== Felis catus CACNA2D1, Calcium voltage-gated channel auxiliary subunit alpha2delta 1 ==

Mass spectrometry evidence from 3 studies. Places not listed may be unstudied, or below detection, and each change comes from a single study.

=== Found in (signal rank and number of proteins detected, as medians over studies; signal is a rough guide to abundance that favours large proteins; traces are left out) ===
- skeletal muscle: rank 250 of 2100 (1 study)
- brain: rank 360 of 1300 (1 study)
- blood serum: rank 640 of 1600 (1 study)